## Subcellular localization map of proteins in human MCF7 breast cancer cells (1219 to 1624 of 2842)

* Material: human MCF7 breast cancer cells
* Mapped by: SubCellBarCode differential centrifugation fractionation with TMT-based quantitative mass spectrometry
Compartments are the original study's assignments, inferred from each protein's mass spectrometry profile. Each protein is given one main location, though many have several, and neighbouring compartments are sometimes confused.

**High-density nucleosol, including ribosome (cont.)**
gene name,note
RBMS2,
RBMX2,
RC3H2,
RECQL4,
RECQL5,
REST,
RFC1,
RFC2,
RMI1,
RNF2,
RNPC3,
RPL10,
RPL10A,
RPL11,
RPL12,
RPL13,
RPL13A,
RPL14,
RPL15,
RPL18,
RPL18A,
RPL19,
RPL21,
RPL22,
RPL23A,
RPL24,
RPL26,
RPL26L1,
RPL27,
RPL27A,
RPL28,
RPL29,
RPL3,
RPL30,
RPL31,
RPL32,
RPL34,
RPL35,
RPL35A,
RPL36,
RPL36AL,
RPL37,
RPL37A,
RPL3L,
RPL4,
RPL5,
RPL6,
RPL7,
RPL7A,
RPL8,
RPLP0,
RPLP1,
RPLP2,
RPP14,
RPP25L,
RPP30,
RPP40,
RPS10,
RPS11,
RPS12,
RPS13,
RPS14,
RPS15,
RPS15A,
RPS16,
RPS18,
RPS19,
RPS2,
RPS23,
RPS24,
RPS25,
RPS26,
RPS27A,
RPS28,
RPS29,
RPS3,
RPS3A,
RPS4X,
RPS5,
RPS6,
RPS7,
RPS8,
RSBN1,
RSBN1L,
SAP130,
SART1,
SCMH1,
SECISBP2,
SECISBP2L,
SETX,
SHPRH,
SIN3A,
SIN3B,
SLX4,
SMARCA2,
SMARCB1,
SMARCC2,
SMARCD1,
SMARCD2,
SMARCE1,
SNRNP200,
SNRNP27,
SNRNP35,
SNRNP40,
SNRPB,
SNRPD1,
SNRPE,
SNRPF,
SP110,
SP2,
SPATS2,
SPATS2L,
SPTY2D1,
SRBD1,
SRPK1,
SRPK2,
SRSF1,
SRSF3,
SRSF4,
SRSF5,
SRSF6,
SRSF7,
SS18L2,
SSX2IP,
STAU1,
STAU2,
SUPT20H,
SYNCRIP,
TADA1,
TADA2B,
TAF1A,
TAF1B,
TAF1C,
TAF1D,
TAF2,
TAF5L,
TARBP2,
TASP1,
TCEANC2,
TDRD3,
TFPT,
THAP1,
THAP11,
THOC1,
THOC2,
THOC5,
THOC6,
THRAP3,
TICRR,
TNRC18,
TNRC6A,
TOE1,
TOP1,
TOP3B,
TPGS1,
TRAPPC11,UniProt's location: Golgi
TRAPPC8,UniProt's location: Golgi
TRIM56,
TRIP12,
TRMT1L,
TRMT2A,
TRMT6,
TRMT61A,
TRRAP,
TSPYL1,
TXNL4A,
UPF1,
UPF3B,
USP39,
UTP23,
WDR24,UniProt's location: lysosome
WDR5,
WDR82,
WRN,
XRCC6,
YBX1,
YBX3,
YTHDC2,
YY1AP1,
ZBTB12,
ZBTB21,
ZBTB24,
ZBTB48,
ZC3H10,
ZC3H14,
ZC3H4,
ZC3H6,
ZC3H7B,
ZC3H8,
ZCCHC17,
ZCCHC3,
ZCCHC4,
ZCCHC8,
ZCCHC9,
ZCRB1,
ZFAT,
ZFC3H1,
ZFP64,
ZFP91,
ZKSCAN8,
ZMYND8,
ZNF101,
ZNF142,
ZNF184,
ZNF189,
ZNF213,
ZNF22,
ZNF276,
ZNF277,
ZNF28,
ZNF335,
ZNF33A,
ZNF346,
ZNF385A,
ZNF397,
ZNF407,
ZNF48,
ZNF574,
ZNF592,
ZNF593,
ZNF629,
ZNF652,
ZNF668,
ZNF672,
ZNF687,
ZNF689,
ZNF7,
ZNF707,
ZNF710,
ZNF746,
ZNF768,
ZNF770,
ZNF771,
ZNF777,
ZNF787,
ZNHIT3,
ZNHIT6,
ZSCAN21,
ZSCAN25,
ZXDC,

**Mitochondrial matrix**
symbol,note
ACAD8,
ACADSB,
ACAT1,
AK3,
ALDH18A1,
ALDH1B1,
ALDH5A1,
ALDH6A1,
CLPX,
ECHS1,
ETFA,
FXN,
GCSH,
GRPEL1,
HIBADH,
HMGCL,
HSD17B10,
HSPA9,
HSPD1,
IBA57,
IDH2,
IVD,
LYRM2,
LYRM7,
MGME1,
MMAB,
NADK2,
NARS2,
NFU1,
PYCR2,
SUCLG2,
THEM4,
TUFM,
YARS2,
YBEY,UniProt's location: nucleus

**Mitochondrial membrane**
gene name,note
ABCB10,
ABCB7,
ABCB8,
ACAD10,
ACAD9,
ADCK1,
ADCK5,UniProt's location: membrane
AFG3L2,
AGK,
AGPAT5,
AKAP1,
APOC3,UniProt's location: secreted
APOO,
APOOL,
ARMC1,
ARMC10,
ARMCX3,
ATAD1,
ATAD3A,
ATAD3B,
BAK1,
BCL2L13,
BCS1L,
BDH1,
C3orf33,UniProt's location: membrane and secreted
CCDC127,
CCDC51,
CCDC90B,
CEP128,UniProt's location: cytoplasm and cytoskeleton
CHCHD3,
CHCHD6,
CHDH,
CISD1,
COA3,
COMTD1,UniProt's location: membrane
COQ10B,
COX11,
COX14,
COX15,
COX20,
COX4I1,
COX5A,
COX5B,
COX6B1,
COX6C,
COX7A2,
COX7A2L,
CPT2,
CTNNA2,UniProt's location: cell membrane and cytoplasm
CYB5R1,UniProt's location: membrane
CYC1,
DHODH,
DNAJA3,
DNAJC11,
DNAJC15,
DNAJC19,
DNAJC30,
DVL1,UniProt's location: cell membrane and cytoplasm
ECSIT,
EEPD1,
EPB41,UniProt's location: cytoplasm and cytoskeleton
ETFDH,
EXD2,
EXOG,
FAM162A,
FAM210A,
FASTKD2,
FBXL4,
FIS1,
FOXRED1,
FUNDC2,
GCAT,
GDAP1,
GHITM,
GPAM,
GPD2,
GTPBP8,
HADHA,
HADHB,
HAX1,
HCCS,
HIGD2A,
HSDL1,
IMMT,
LETM1,
LETMD1,
LIPT1,
MAOA,
MAVS,
MCAT,
MCL1,
MCU,
MCUR1,
MFF,
MFN1,
MFN2,
MGST3,
MICU2,
MIEF1,
MKKS,UniProt's location: cytoplasm and cytoskeleton
MPC2,
MPV17,
MPV17L2,
MRS2,
MT-ATP6,
MT-CO1,
MT-CO2,
MT-ND3,
MT-ND5,
MTCH1,
MTCH2,
MTFP1,
MTFR1,
MTFR1L,
MTFR2,
MTO1,
MTPAP,
MTX1,
MTX2,
MTX3,
MUL1,
MYO19,
NDUFA10,
NDUFA11,
NDUFA12,
NDUFA3,
NDUFA4,
NDUFA5,
NDUFA6,
NDUFA9,
NDUFAF1,